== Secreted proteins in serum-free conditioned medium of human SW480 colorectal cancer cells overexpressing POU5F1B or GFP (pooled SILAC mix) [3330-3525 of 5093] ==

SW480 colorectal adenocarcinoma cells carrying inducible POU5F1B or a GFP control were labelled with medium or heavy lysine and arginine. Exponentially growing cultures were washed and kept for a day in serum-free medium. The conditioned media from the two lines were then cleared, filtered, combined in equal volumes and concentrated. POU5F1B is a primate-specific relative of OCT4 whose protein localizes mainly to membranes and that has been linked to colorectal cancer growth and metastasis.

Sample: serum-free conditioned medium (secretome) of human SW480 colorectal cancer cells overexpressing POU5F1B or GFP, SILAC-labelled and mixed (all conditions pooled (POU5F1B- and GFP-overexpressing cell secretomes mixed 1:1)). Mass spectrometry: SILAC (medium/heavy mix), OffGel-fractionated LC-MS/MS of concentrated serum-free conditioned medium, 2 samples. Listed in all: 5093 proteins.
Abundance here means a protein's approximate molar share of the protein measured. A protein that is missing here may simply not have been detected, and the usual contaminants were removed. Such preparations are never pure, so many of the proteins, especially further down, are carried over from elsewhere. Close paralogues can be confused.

CALCOCO2 (Calcium-binding and coiled-coil domain-containing protein 2): 1.6 ppm; NFASC (Neurofascin): 1.6 ppm; CLIP2 (CAP-Gly domain-containing linker protein 2): 1.5 ppm; ACTR3B (Actin-related protein 3B): 1.5 ppm; CASK (Peripheral plasma membrane protein CASK): 1.5 ppm; BCAR1 (Breast cancer anti-estrogen resistance protein 1): 1.5 ppm; CRLF3 (Cytokine receptor-like factor 3): 1.5 ppm; MACF1 (Microtubule actin crosslinking factor 1): 1.5 ppm; SON (Protein SON): 1.5 ppm; PTPN1 (Tyrosine-protein phosphatase non-receptor type 1): 1.5 ppm; CHMP4C (Charged multivesicular body protein 4c): 1.5 ppm; PLXNB1 (Plexin-B1): 1.5 ppm; MAPKBP1 (Mitogen-activated protein kinase-binding protein 1): 1.5 ppm; SLC12A2 (Solute carrier family 12 member 2): 1.5 ppm; DNAJA4 (DnaJ homolog subfamily A member 4): 1.5 ppm; RABL6 (Rab-like protein 6): 1.5 ppm; GNG10 (Guanine nucleotide-binding protein G(I)/G(S)/G(O) subunit gamma-10): 1.5 ppm; HS6ST1 (Heparan-sulfate 6-O-sulfotransferase 1): 1.5 ppm.
RANBP6 (Ran-binding protein 6): 1.5 ppm; RPS19BP1 (Active regulator of SIRT1): 1.5 ppm; STX6 (Syntaxin-6): 1.5 ppm; ANPEP (Aminopeptidase N): 1.5 ppm; FUT11 (GDP-fucose protein O-fucosyltransferase 4): 1.5 ppm; PSME4 (Proteasome activator complex subunit 4): 1.5 ppm; CCNB1 (G2/mitotic-specific cyclin-B1): 1.5 ppm; SPOUT1 (28S rRNA (uridine-N(3))-methyltransferase): 1.5 ppm; LRRC4B (Leucine-rich repeat-containing protein 4B): 1.5 ppm; RBM33 (RNA-binding protein 33): 1.5 ppm; POGLUT1 (Protein O-glucosyltransferase 1): 1.5 ppm; HSP90AB4P (Putative heat shock protein HSP 90-beta 4): 1.5 ppm; OSBPL3 (Oxysterol-binding protein-related protein 3): 1.5 ppm; JMJD7/PLA2G4B (Bifunctional peptidase and (3S)-lysyl hydroxylase JMJD7): 1.5 ppm; NOL8 (Nucleolar protein 8): 1.5 ppm; ZNF646 (Zinc finger protein 646): 1.5 ppm; ADAP1 (Arf-GAP with dual PH domain-containing protein 1): 1.5 ppm; SUCO (SUN domain-containing ossification factor): 1.5 ppm.
SENP8 (Sentrin-specific protease 8): 1.5 ppm; IPO11 (Importin-11): 1.5 ppm; NUSAP1 (Nucleolar and spindle-associated protein 1): 1.5 ppm; ERC1 (ELKS/Rab6-interacting/CAST family member 1): 1.5 ppm; TMED8 (Protein TMED8): 1.5 ppm; PPM1B (Protein phosphatase 1B): 1.5 ppm; OIT3 (Oncoprotein-induced transcript 3 protein): 1.5 ppm; ST3GAL1 (CMP-N-acetylneuraminate-beta-galactosamide-alpha-2,3-sialyltransferase 1): 1.5 ppm; CA6 (Carbonic anhydrase 6): 1.5 ppm; ZC3H6 (Zinc finger CCCH domain-containing protein 6): 1.4 ppm; KIF2A (Kinesin-like protein KIF2A): 1.4 ppm; TMED5 (Transmembrane emp24 domain-containing protein 5): 1.4 ppm; ARSB (Arylsulfatase B): 1.4 ppm; FUBP3 (Far upstream element-binding protein 3): 1.4 ppm; NXF1 (Nuclear RNA export factor 1): 1.4 ppm; FRG1 (Protein FRG1): 1.4 ppm; RB1 (Retinoblastoma-associated protein): 1.4 ppm; BABAM1 (BRISC and BRCA1-A complex member 1): 1.4 ppm.
CILP (Cartilage intermediate layer protein 1): 1.4 ppm; CHST15 (Carbohydrate sulfotransferase 15): 1.4 ppm; MEPCE (7SK snRNA methylphosphate capping enzyme): 1.4 ppm; CCDC22 (Coiled-coil domain-containing protein 22): 1.4 ppm; HEATR1 (HEAT repeat-containing protein 1): 1.4 ppm; SP1 (Transcription factor Sp1): 1.4 ppm; ATP5F1C (ATP synthase F(1) complex subunit gamma, mitochondrial): 1.4 ppm; LAMA2 (Laminin subunit alpha-2): 1.4 ppm; CHCHD3 (MICOS complex subunit MIC19): 1.4 ppm; OSBPL11 (Oxysterol-binding protein-related protein 11): 1.4 ppm; CDC40 (Pre-mRNA-processing factor 17): 1.4 ppm; UBXN4 (UBX domain-containing protein 4): 1.4 ppm; RP9 (Retinitis pigmentosa 9 protein): 1.4 ppm; MZT1 (Mitotic-spindle organizing protein 1): 1.4 ppm; TFPT (TCF3 fusion partner): 1.4 ppm; DNAJB4 (DnaJ homolog subfamily B member 4): 1.4 ppm; GOPC (Golgi-associated PDZ and coiled-coil motif-containing protein): 1.4 ppm; LRP5 (Low-density lipoprotein receptor-related protein 5): 1.4 ppm.
ACADVL (Very long-chain specific acyl-CoA dehydrogenase, mitochondrial): 1.4 ppm; PRKRA (Interferon-inducible double-stranded RNA-dependent protein kinase activator A): 1.4 ppm; PROSER2 (Proline and serine-rich protein 2): 1.4 ppm; COPG2 (Coatomer subunit gamma-2): 1.4 ppm; Mgu (Uroporphyrinogen-III synthase): 1.4 ppm; TRIM33 (E3 ubiquitin-protein ligase TRIM33): 1.4 ppm; NFXL1 (NF-X1-type zinc finger protein NFXL1): 1.4 ppm; ATF7 (Cyclic AMP-dependent transcription factor ATF-7): 1.4 ppm; RPP14 (Ribonuclease P protein subunit p14): 1.4 ppm; ZNF598 (E3 ubiquitin-protein ligase ZNF598): 1.4 ppm; PIP4K2A (Phosphatidylinositol 5-phosphate 4-kinase type-2 alpha): 1.4 ppm; CHERP (Calcium homeostasis endoplasmic reticulum protein): 1.4 ppm; TOMM34 (Mitochondrial import receptor subunit TOM34): 1.4 ppm; GLMP (Glycosylated lysosomal membrane protein): 1.4 ppm; TPRKB (EKC/KEOPS complex subunit TPRKB): 1.4 ppm; DDX54 (ATP-dependent RNA helicase DDX54): 1.4 ppm; SAAL1 (Protein SAAL1): 1.4 ppm; BCL2L1 (Bcl-2-like protein 1): 1.4 ppm.
POU5F1B/POU5F1 (POU domain, class 5, transcription factor 1B): 1.4 ppm; DHX38 (Pre-mRNA-splicing factor ATP-dependent RNA helicase PRP16): 1.4 ppm; ROCK1 (Rho-associated protein kinase 1): 1.4 ppm; NUP210 (Nuclear pore membrane glycoprotein 210): 1.4 ppm; CRIP2 (Cysteine-rich protein 2): 1.4 ppm; FUT8 (Alpha-(1,6)-fucosyltransferase): 1.4 ppm; RAB11FIP2 (Rab11 family-interacting protein 2): 1.4 ppm; DCAF13 (DDB1- and CUL4-associated factor 13): 1.3 ppm; TMED4 (Transmembrane emp24 domain-containing protein 4): 1.3 ppm; ALK (ALK tyrosine kinase receptor): 1.3 ppm; DNAL1 (Dynein axonemal light chain 1): 1.3 ppm; BOD1L1 (Biorientation of chromosomes in cell division protein 1-like 1): 1.3 ppm; UIMC1 (BRCA1-A complex subunit RAP80): 1.3 ppm; NDUFB5 (NADH dehydrogenase [ubiquinone] 1 beta subcomplex subunit 5, mitochondrial): 1.3 ppm; CASP8 (Caspase-8): 1.3 ppm; GPD1L (Glycerol-3-phosphate dehydrogenase 1-like protein): 1.3 ppm; DCAF1 (DDB1- and CUL4-associated factor 1): 1.3 ppm; RBMX2 (RNA-binding motif protein, X-linked 2): 1.3 ppm.
COMMD3-BMI1 (Polycomb complex protein BMI-1): 1.3 ppm; UQCRFS1/UQCRFS1P1 (Cytochrome b-c1 complex subunit Rieske, mitochondrial): 1.3 ppm; NAV2 (Neuron navigator 2): 1.3 ppm; AMPD2 (AMP deaminase 2): 1.3 ppm; CDKN2AIPNL (CDKN2AIP N-terminal-like protein): 1.3 ppm; TNXB (Tenascin-X): 1.3 ppm; CR2 (Complement receptor type 2): 1.3 ppm; ADD1 (Alpha-adducin): 1.3 ppm; ITPR3 (Inositol 1,4,5-trisphosphate-gated calcium channel ITPR3): 1.3 ppm; ALMS1 (Centrosome-associated protein ALMS1): 1.3 ppm; PDGFRB (Platelet-derived growth factor receptor beta): 1.3 ppm; SMOC1 (SPARC-related modular calcium-binding protein 1): 1.3 ppm; CHL1 (Neural cell adhesion molecule L1-like protein): 1.3 ppm; ENTPD8 (Ectonucleoside triphosphate diphosphohydrolase 8): 1.3 ppm; UQCRC2 (Cytochrome b-c1 complex subunit 2, mitochondrial): 1.3 ppm; SRPK1 (SRSF protein kinase 1): 1.3 ppm; MAK16 (Protein MAK16 homolog): 1.3 ppm; GABPB1 (GA-binding protein subunit beta-1): 1.3 ppm.
TPST1 (Protein-tyrosine sulfotransferase 1): 1.3 ppm; CSNK1D (Casein kinase I isoform delta): 1.3 ppm; STK10 (Serine/threonine-protein kinase 10): 1.3 ppm; PALS2 (Protein PALS2): 1.3 ppm; PCK2 (Phosphoenolpyruvate carboxykinase [GTP], mitochondrial): 1.3 ppm; GJC1 (Gap junction gamma-1 protein): 1.3 ppm; NRCAM (Neuronal cell adhesion molecule): 1.3 ppm; MPST (3-mercaptopyruvate sulfurtransferase): 1.2 ppm; HPGD (15-hydroxyprostaglandin dehydrogenase [NAD(+)]): 1.2 ppm; COG4 (Conserved oligomeric Golgi complex subunit 4): 1.2 ppm; LAT2 (Linker for activation of T-cells family member 2): 1.2 ppm; SLC39A6 (Zinc transporter ZIP6): 1.2 ppm; PRRT3 (Proline-rich transmembrane protein 3): 1.2 ppm; MAN1A2 (Mannosyl-oligosaccharide 1,2-alpha-mannosidase IB): 1.2 ppm; MEAF6 (Chromatin modification-related protein MEAF6): 1.2 ppm; SEH1L (Nucleoporin SEH1): 1.2 ppm; HTRA2 (Serine protease HTRA2, mitochondrial): 1.2 ppm; CSPG4 (Chondroitin sulfate proteoglycan 4): 1.2 ppm.
GDF11 (Growth/differentiation factor 11): 1.2 ppm; SMAP2 (Stromal membrane-associated protein 2): 1.2 ppm; SURF2 (Surfeit locus protein 2): 1.2 ppm; FREM2 (FRAS1-related extracellular matrix protein 2): 1.2 ppm; ELK4 (ETS domain-containing protein Elk-4): 1.2 ppm; MTNAP1 (Mitochondrial nucleoid-associated protein 1): 1.2 ppm; MAU2 (MAU2 chromatid cohesion factor homolog): 1.2 ppm; RASSF8 (Ras association domain-containing protein 8): 1.2 ppm; TOR2A (Torsin-2A): 1.2 ppm; SCP2 (Sterol carrier protein 2): 1.2 ppm; UBE2E2 (Ubiquitin-conjugating enzyme E2 E2): 1.2 ppm; PLEK2 (Pleckstrin-2): 1.2 ppm; CDK5 (Cyclin-dependent kinase 5): 1.2 ppm; LLGL1 (Lethal(2) giant larvae protein homolog 1): 1.2 ppm; CNTNAP3/CNTNAP3B (Contactin-associated protein-like 3): 1.2 ppm; COMMD1 (COMM domain-containing protein 1): 1.2 ppm; SOX9 (Transcription factor SOX-9): 1.2 ppm; ADGRL1 (Adhesion G protein-coupled receptor L1): 1.2 ppm.
QKI (KH domain-containing RNA-binding protein QKI): 1.2 ppm; SPATA33 (Spermatogenesis-associated protein 33): 1.2 ppm; POLR1A (DNA-directed RNA polymerase I subunit RPA1): 1.2 ppm; HMGCL (Hydroxymethylglutaryl-CoA lyase, mitochondrial): 1.2 ppm; TOX4 (TOX high mobility group box family member 4): 1.2 ppm; ADCY3 (Adenylate cyclase type 3): 1.2 ppm; VPS36 (Vacuolar protein-sorting-associated protein 36): 1.2 ppm; POGLUT2 (Protein O-glucosyltransferase 2): 1.2 ppm; ILKAP (Integrin-linked kinase-associated serine/threonine phosphatase 2C): 1.2 ppm; MIA3 (Transport and Golgi organization protein 1 homolog): 1.2 ppm; ABCB6 (ATP-binding cassette sub-family B member 6): 1.2 ppm; NDUFB1 (NADH dehydrogenase [ubiquinone] 1 beta subcomplex subunit 1): 1.2 ppm; CNOT7 (CCR4-NOT transcription complex subunit 7): 1.2 ppm; TNFSF15 (Tumor necrosis factor ligand superfamily member 15): 1.2 ppm; CEACAM1 (Cell adhesion molecule CEACAM1): 1.2 ppm; ATG3 (Ubiquitin-like-conjugating enzyme ATG3): 1.2 ppm; TOP2A (DNA topoisomerase 2-alpha): 1.2 ppm; UMPS (Uridine 5'-monophosphate synthase): 1.2 ppm.
ATP6V1H (V-type proton ATPase subunit H): 1.2 ppm; TRIP6 (Thyroid receptor-interacting protein 6): 1.2 ppm; FERMT3 (Fermitin family homolog 3): 1.2 ppm; SEMA3F (Semaphorin-3F): 1.1 ppm; SEC24A (Protein transport protein Sec24A): 1.1 ppm; TOM1L2 (TOM1-like protein 2): 1.1 ppm; ZFAND5 (AN1-type zinc finger protein 5): 1.1 ppm; CBARP (Voltage-dependent calcium channel beta subunit-associated regulatory protein): 1.1 ppm; ZC3HC1 (Zinc finger C3HC-type protein 1): 1.1 ppm; DGKH (Diacylglycerol kinase eta): 1.1 ppm; CUL3 (Cullin-3): 1.1 ppm; YJU2 (Splicing factor YJU2): 1.1 ppm; ELP1 (Elongator complex protein 1): 1.1 ppm; UBE2O ((E3-independent) E2 ubiquitin-conjugating enzyme): 1.1 ppm; CALCOCO1 (Calcium-binding and coiled-coil domain-containing protein 1): 1.1 ppm; GOLGA4 (Golgin subfamily A member 4): 1.1 ppm.